TG 20:2_34:0

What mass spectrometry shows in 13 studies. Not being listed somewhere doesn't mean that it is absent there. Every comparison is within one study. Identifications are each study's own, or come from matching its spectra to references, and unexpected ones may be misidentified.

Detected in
• blood plasma (Homo sapiens) | 3 studies
• blood serum (Homo sapiens) | 1 study
• adipose stem cells (Homo sapiens) | 1 study
• umbilical cord blood plasma (Homo sapiens) | 1 study
• MCF-7 cells (Homo sapiens) | 1 study
• T-47D cells (Homo sapiens) | 1 study
• A549 cells (Homo sapiens) | 1 study
• bone marrow-derived macrophages (Mus musculus) | 1 study
• liver tumor (Mus musculus) | 1 study
• liver (Mus musculus) | 1 study
• white adipose tissue (Myotis lucifugus) | 1 study

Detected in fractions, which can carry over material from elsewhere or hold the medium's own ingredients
• SH-SY5Y cells, endolysosomes (Homo sapiens) | 1 study

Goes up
• acetylated LDL preload vs untreated, in bone marrow-derived macrophages from male C57BL/6J mice: 21-fold (n=4)
• TLR3 ligand (48 h) vs untreated, in bone marrow-derived macrophages from male C57BL/6J mice: 19-fold (n=4)
• TLR4 ligand (48 h) vs untreated, in bone marrow-derived macrophages from male C57BL/6J mice: 20-fold (n=4)
• TLR3 ligand (48 h) vs no ligand, both preloaded with acetylated LDL, in bone marrow-derived macrophages from male C57BL/6J mice: 2.3-fold (n=4); this study has 2 more such comparisons
• TLR3 ligand (24 h) vs untreated, in bone marrow-derived macrophages differentiated in culture from C57BL/6J mice: 3.4-fold (n=4)
• TLR4 ligand (24 h) vs untreated, in bone marrow-derived macrophages differentiated in culture from C57BL/6J mice: 2.4-fold (n=4)
• TLR3 ligand (48 h) vs untreated, in bone marrow-derived macrophages differentiated in culture from C57BL/6J mice: 16-fold (n=4)
• TLR4 ligand (48 h) vs untreated, in bone marrow-derived macrophages differentiated in culture from C57BL/6J mice: 7.5-fold (n=4)
• TLR7 ligand (48 h) vs untreated, in bone marrow-derived macrophages differentiated in culture from C57BL/6J mice: 1.7-fold (n=4)
• TLR3 ligand (48 h) vs untreated, wild type, in bone marrow-derived macrophages from C57BL/6J mice: 9.7-fold (n=3)
• TLR4 ligand (48 h) vs untreated, wild type, in bone marrow-derived macrophages from C57BL/6J mice: 6.4-fold (n=4)
• TLR4 ligand (48 h) vs untreated, TRIF knockout, in bone marrow-derived macrophages from C57BL/6J mice: 3.1-fold (n=3)
• TLR3 ligand (48 h) vs untreated, in bone marrow-derived macrophages from C57BL/6J mice: 24-fold (n=4)
• TLR4 ligand (48 h) vs untreated, in bone marrow-derived macrophages from C57BL/6J mice: 9.8-fold (n=4)
• TLR7 ligand (48 h) vs untreated, in bone marrow-derived macrophages from C57BL/6J mice: 4.1-fold (n=4)
• TLR9 ligand (48 h) vs untreated, in bone marrow-derived macrophages from C57BL/6J mice: 1.9-fold (n=4)
• TLR4 ligand (48 h) vs untreated, in MyD88 knockout, in bone marrow-derived macrophages from C57BL/6J mice: 2.4-fold (n=4)
• TLR3 ligand vs untreated, in bone marrow-derived macrophages from C57BL/6J mice, wild-type: 7.8-fold (n=4)
• TLR4 ligand vs untreated, in bone marrow-derived macrophages from C57BL/6J mice, wild-type: 2.9-fold (n=4)
• TLR4 ligand plus interferon-gamma vs untreated, in bone marrow-derived macrophages from C57BL/6J mice, wild-type: 5.7-fold (n=4)
• TLR4 ligand plus interferon-gamma vs untreated, in IFNAR knockout cells, in bone marrow-derived macrophages from C57BL/6J mice, IFNAR knockout: 4.5-fold (n=4)
• chronic 10% CCl4 vs olive oil control, in liver of adult male mice: 2-fold (n=6)
• tumor vs adjacent liver, high fat diet with diethylnitrosamine, in hepatocellular carcinoma tumor tissue of adult male C57BL/6N mice vs liver of adult male C57BL/6N mice: 13-fold (n=4)
• giredestrant (1 nM, 7 days) vs DMSO, in human MCF-7 breast cancer cells: 1.6-fold (n=4)
• palbociclib (200 nM, 7 days) vs DMSO, in human MCF-7 breast cancer cells: 2.4-fold (n=4)
• giredestrant plus palbociclib (7 days) vs DMSO, in human MCF-7 breast cancer cells: 6.4-fold (n=4)